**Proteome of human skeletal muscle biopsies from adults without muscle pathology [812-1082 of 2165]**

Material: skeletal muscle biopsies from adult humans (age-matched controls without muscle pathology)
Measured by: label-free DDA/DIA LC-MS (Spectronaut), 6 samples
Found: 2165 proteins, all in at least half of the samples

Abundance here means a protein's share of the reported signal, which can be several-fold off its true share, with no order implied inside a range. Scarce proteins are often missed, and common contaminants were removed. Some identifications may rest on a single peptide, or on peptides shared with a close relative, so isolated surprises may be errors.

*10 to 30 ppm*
symbol	protein
ABHD14B	Putative protein-lysine deacylase ABHD14B
ABLIM2	Actin-binding LIM protein 2
ACAD8	Isobutyryl-CoA dehydrogenase, mitochondrial
ACAD9	Complex I assembly factor ACAD9, mitochondrial
ACO1	Cytoplasmic aconitate hydratase
ADPRS	ADP-ribosylhydrolase ARH3
AFM	Afamin
AGMAT	Guanidino acid hydrolase, mitochondrial
AHSG	Alpha-2-HS-glycoprotein
AKR1A1	Aldo-keto reductase family 1 member A1
AKR7A2	Aflatoxin B1 aldehyde reductase member 2
ALAD	Delta-aminolevulinic acid dehydratase
ALDH3A2	Aldehyde dehydrogenase family 3 member A2
AMBP	Protein AMBP
ANK1	Ankyrin-1
ANK3	Ankyrin-3
ANXA3	Annexin A3
AP2M1	AP-2 complex subunit mu
APOA4	Apolipoprotein A-IV
APOD	Apolipoprotein D
ARPC1A	Actin-related protein 2/3 complex subunit 1A
ARPC4	Actin-related protein 2/3 complex subunit 4
ASPN	Asporin
ATAD3A	ATPase family AAA domain-containing protein 3A
ATP1A3	Sodium/potassium-transporting ATPase subunit alpha-3
ATP5IF1	ATPase inhibitor, mitochondrial
ATP6V1A	V-type proton ATPase catalytic subunit A
BAG3	BAG family molecular chaperone regulator 3
BCAT2	Branched-chain-amino-acid aminotransferase, mitochondrial
BGN	Biglycan
BLVRA	Biliverdin reductase A
BPGM	Bisphosphoglycerate mutase
C7	Complement component C7
CALR	Calreticulin
CAMK2G	Calcium/calmodulin-dependent protein kinase type II subunit gamma
CAV3	Caveolin-3
CBR4	3-oxoacyl-[acyl-carrier-protein] reductase
CCT3	T-complex protein 1 subunit gamma
CCT4	T-complex protein 1 subunit delta
CCT5	T-complex protein 1 subunit epsilon
CCT6B	T-complex protein 1 subunit zeta-2
CD59	CD59 glycoprotein
CDC37	Hsp90 co-chaperone Cdc37
CDH13	Cadherin-13
CHCHD2P9/CHCHD2	Putative coiled-coil-helix-coiled-coil-helix domain-containing protein CHCHD2P9, mitochondrial
CLIP1	CAP-Gly domain-containing linker protein 1
CLTC	Clathrin heavy chain 1
COL4A1	Collagen alpha-1(IV) chain
COPS2	COP9 signalosome complex subunit 2
COPS8	COP9 signalosome complex subunit 8
COQ3	Ubiquinone biosynthesis O-methyltransferase, mitochondrial
COQ5	2-methoxy-6-polyprenyl-1,4-benzoquinol methylase, mitochondrial
CRIP2	Cysteine-rich protein 2
CSRP1	Cysteine and glycine-rich protein 1
CSRP3	Cysteine and glycine-rich protein 3
CST3	Cystatin-C
CUL5	Cullin-5
CYB5R3	NADH-cytochrome b5 reductase 3
CYRIB	CYFIP-related Rac1 interactor B
CZIB	CXXC motif containing zinc binding protein
DCTN1	Dynactin subunit 1
DCTN2	Dynactin subunit 2
DDOST	Dolichyl-diphosphooligosaccharide--protein glycosyltransferase 48 kDa subunit
DDT	D-dopachrome decarboxylase
DDX1	ATP-dependent RNA helicase DDX1
DHRS4	Dehydrogenase/reductase SDR family member 4
DHRS7B	Dehydrogenase/reductase SDR family member 7B
DNAJA2	DnaJ homolog subfamily A member 2
DNAJB4	DnaJ homolog subfamily B member 4
DNM2	Dynamin-2
DNPH1	5-hydroxymethyl-dUMP N-hydrolase
DPYSL2	Dihydropyrimidinase-related protein 2
DTNA	Dystrobrevin alpha
DYNC1H1	Cytoplasmic dynein 1 heavy chain 1
ECHDC3	Enoyl-CoA hydratase domain-containing protein 3, mitochondrial
EIF3D	Eukaryotic translation initiation factor 3 subunit D
EIF4B	Eukaryotic translation initiation factor 4B
EIF6	Eukaryotic translation initiation factor 6
ELAVL1	ELAV-like protein 1
ELOB	Elongin-B
EMILIN1	EMILIN-1
ETFRF1	Electron transfer flavoprotein regulatory factor 1
FAH	Fumarylacetoacetase
FAHD1	Oxaloacetate tautomerase FAHD1, mitochondrial
FHOD1	FH1/FH2 domain-containing protein 1
FUBP1	Far upstream element-binding protein 1
FXR2	RNA-binding protein FXR2
FYCO1	FYVE and coiled-coil domain-containing protein 1
GAMT	Guanidinoacetate N-methyltransferase
GDI1	Rab GDP dissociation inhibitor alpha
GGCT	Gamma-glutamylcyclotransferase
GPD2	Glycerol-3-phosphate dehydrogenase, mitochondrial
GSN	Gelsolin
GSR	Glutathione reductase, mitochondrial
GSTK1	Glutathione S-transferase kappa 1
GSTM3	Glutathione S-transferase Mu 3
GSTT2/GSTT2B	Glutathione S-transferase theta-2
HDGF	Hepatoma-derived growth factor
HHATL	Protein-cysteine N-palmitoyltransferase HHAT-like protein
HIBCH	3-hydroxyisobutyryl-CoA hydrolase, mitochondrial
HINT2	Adenosine 5'-monophosphoramidase HINT2
HLA-A	HLA class I histocompatibility antigen, A alpha chain
HNRNPA3	Heterogeneous nuclear ribonucleoprotein A3
HNRNPC	Heterogeneous nuclear ribonucleoproteins C1/C2
HNRNPD	Heterogeneous nuclear ribonucleoprotein D0
HNRNPU	Heterogeneous nuclear ribonucleoprotein U
HSP90B1	Endoplasmin
HSPA4	Heat shock 70 kDa protein 4
IAH1	Isoamyl acetate-hydrolyzing esterase 1 homolog
IGHG4	Immunoglobulin heavy constant gamma 4
IGHV4-61/IGHV4-39/IGHV4-59/…	Immunoglobulin heavy variable 4-61
IGKV3D-11/IGKV3-11	Immunoglobulin kappa variable 3D-11
IMPA1	Inositol monophosphatase 1
ITGB2	Integrin beta-2
IVD	Isovaleryl-CoA dehydrogenase, mitochondrial
KARS1	Lysine--tRNA ligase
KIAA0319	Dyslexia-associated protein KIAA0319
KIF5B	Kinesin-1 heavy chain
KPNA4	Importin subunit alpha-3
KPNB1	Importin subunit beta-1
KTN1	Kinectin
LAMP2	Lysosome-associated membrane glycoprotein 2
LANCL2	LanC-like protein 2
LAP3	Cytosol aminopeptidase
LGALS3	Galectin-3
LMNB1	Lamin-B1
LONP1	Lon protease homolog, mitochondrial
LTA4H	Leukotriene A-4 hydrolase
LYRM7	Complex III assembly factor LYRM7
MAOA	Amine oxidase [flavin-containing] A
MAP3K20	Mitogen-activated protein kinase kinase kinase 20
MAPK1	Mitogen-activated protein kinase 1
MFAP4	Microfibril-associated glycoprotein 4
MLIP	Muscular LMNA-interacting protein
MPC1	Mitochondrial pyruvate carrier 1
MPC2	Mitochondrial pyruvate carrier 2
MPZ	Myelin protein P0
MRPL39	Large ribosomal subunit protein mL39
MTX2	Metaxin-2
MYADM	Myeloid-associated differentiation marker
MYBPH	Myosin-binding protein H
MYH10	Myosin-10
MYH11	Myosin-11
MYO9A	Unconventional myosin-IXa
NAPA	Alpha-soluble NSF attachment protein
NAPRT	Nicotinate phosphoribosyltransferase
NDUFA1	NADH dehydrogenase [ubiquinone] 1 alpha subcomplex subunit 1
NDUFB5	NADH dehydrogenase [ubiquinone] 1 beta subcomplex subunit 5, mitochondrial
NDUFV3	NADH dehydrogenase [ubiquinone] flavoprotein 3, mitochondrial
NEK7	Serine/threonine-protein kinase Nek7
NEXN	Nexilin
NIPSNAP3B	Protein NipSnap homolog 3B
NONO	Non-POU domain-containing octamer-binding protein
NPM1	Nucleophosmin
NRAP	Nebulin-related-anchoring protein
NSFL1C	NSFL1 cofactor p47
NUCKS1	Nuclear ubiquitous casein and cyclin-dependent kinase substrate 1
NXN	Nucleoredoxin
OCIAD1	OCIA domain-containing protein 1
ORM1	Alpha-1-acid glycoprotein 1
OTUB1	Ubiquitin thioesterase OTUB1
P0DOX6	Immunoglobulin mu heavy chain
PAFAH1B3	Platelet-activating factor acetylhydrolase IB subunit alpha1
PCBP2	Poly(rC)-binding protein 2
PDCD6IP	Programmed cell death 6-interacting protein
PDIA3	Protein disulfide-isomerase A3
PDLIM1	PDZ and LIM domain protein 1
PEPD	Xaa-Pro dipeptidase
PERM1	PGC-1 and ERR-induced regulator in muscle protein 1
PGP	Glycerol-3-phosphate phosphatase
PIN1	Peptidyl-prolyl cis-trans isomerase NIMA-interacting 1
PLCD4	1-phosphatidylinositol 4,5-bisphosphate phosphodiesterase delta-4
PLIN2	Perilipin-2
PLIN3	Perilipin-3
PPA1	Inorganic pyrophosphatase
PPP3CB	Serine/threonine-protein phosphatase 2B catalytic subunit beta isoform
PRKAA2	5'-AMP-activated protein kinase catalytic subunit alpha-2
PRKG1	cGMP-dependent protein kinase 1
PRMT1	Protein arginine N-methyltransferase 1
PRMT5	Protein arginine N-methyltransferase 5
PRR33	Proline-rich protein 33
PSMA5	Proteasome subunit alpha type-5
PSMB1	Proteasome subunit beta type-1
PSMB3	Proteasome subunit beta type-3
PSMB4	Proteasome subunit beta type-4
PSMC3	26S proteasome regulatory subunit 6A
PSMC5	26S proteasome regulatory subunit 8
PSMD11	26S proteasome non-ATPase regulatory subunit 11
PSMD13	26S proteasome non-ATPase regulatory subunit 13
PSMD14	26S proteasome non-ATPase regulatory subunit 14
PSMD2	26S proteasome non-ATPase regulatory subunit 2
PSMD3	26S proteasome non-ATPase regulatory subunit 3
PSMD7	26S proteasome non-ATPase regulatory subunit 7
PSME1	Proteasome activator complex subunit 1
PSME2	Proteasome activator complex subunit 2
PTGES2	Prostaglandin E synthase 2
PTPA	Serine/threonine-protein phosphatase 2A activator
QARS1	Glutamine--tRNA ligase
RAB21	Ras-related protein Rab-21
RAB2A	Ras-related protein Rab-2A
RAB5B	Ras-related protein Rab-5B
RANBP1	Ran-specific GTPase-activating protein
RIDA	2-iminobutanoate/2-iminopropanoate deaminase
RNF123	E3 ubiquitin-protein ligase RNF123
RNH1	Ribonuclease inhibitor
RPL11	Large ribosomal subunit protein uL5
RPL14	Large ribosomal subunit protein eL14
RPL17	Large ribosomal subunit protein uL22
RPL24	Large ribosomal subunit protein eL24
RPL28	Large ribosomal subunit protein eL28
RPLP2	Large ribosomal subunit protein P2
RPS10	Small ribosomal subunit protein eS10
RPS11	Small ribosomal subunit protein uS17
RPS19	Small ribosomal subunit protein eS19
RPS23	Small ribosomal subunit protein uS12
RPS27/RPS27L	Small ribosomal subunit protein eS27
RPS4X	Small ribosomal subunit protein eS4, X isoform
RPS6KA3	Ribosomal protein S6 kinase alpha-3
S100A1	Protein S100-A1
S100A6	Protein S100-A6
SERPINA3	Alpha-1-antichymotrypsin
SERPINB1	Leukocyte elastase inhibitor
SERPING1	Plasma protease C1 inhibitor
SGCB	Beta-sarcoglycan
SH3BGRL3	SH3 domain-binding glutamic acid-rich-like protein 3
SLC16A3	Monocarboxylate transporter 4
SLC25A5	ADP/ATP translocase 2
SLC25A6	ADP/ATP translocase 3
SLC2A1	Solute carrier family 2, facilitated glucose transporter member 1
SLC37A4	Glucose-6-phosphate exchanger SLC37A4
SNRPB/SNRPN	Small nuclear ribonucleoprotein-associated proteins B and B'
SNRPD2	Small nuclear ribonucleoprotein Sm D2
SNRPD3	Small nuclear ribonucleoprotein Sm D3
SNX3	Sorting nexin-3
SPEG	Striated muscle preferentially expressed protein kinase
SPR	Sepiapterin reductase
SPTA1	Spectrin alpha chain, erythrocytic 1
SPTB	Spectrin beta chain, erythrocytic
SPTBN1	Spectrin beta chain, non-erythrocytic 1
SRSF3	Serine/arginine-rich splicing factor 3
SRSF7	Serine/arginine-rich splicing factor 7
STUB1	E3 ubiquitin-protein ligase CHIP
SUCLG2	Succinate--CoA ligase [GDP-forming] subunit beta, mitochondrial
SUMO3/SUMO2/SUMO4	Small ubiquitin-related modifier 3
TARS3	Threonine--tRNA ligase 2, cytoplasmic
TCP1	T-complex protein 1 subunit alpha
TFAM	Transcription factor A, mitochondrial
TINAGL1	Tubulointerstitial nephritis antigen-like
TMA7	Translation machinery-associated protein 7
TMEM143	Transmembrane protein 143
TMEM205	Transmembrane protein 205
TMEM65	Transmembrane protein 65
TMEM70	Transmembrane protein 70, mitochondrial
TMEM9B	Transmembrane protein 9B
TMT1A	Thiol S-methyltransferase TMT1A
TPP1	Tripeptidyl-peptidase 1
TPSB2/TPSAB1	Tryptase beta-2
TPT1	Translationally-controlled tumor protein
TRDN	Triadin
TRIM54	Tripartite motif-containing protein 54
TUBA1C	Tubulin alpha-1C chain
TUBB4A	Tubulin beta-4A chain
TUBB8	Tubulin beta-8 chain
TXLNB	Beta-taxilin
TXN	Thioredoxin
UBE2K	Ubiquitin-conjugating enzyme E2 K
UCHL3	Ubiquitin carboxyl-terminal hydrolase isozyme L3
UFL1	E3 UFM1-protein ligase 1
USO1	General vesicular transport factor p115
VARS1	Valine--tRNA ligase
VPS4A	Vacuolar protein sorting-associated protein 4A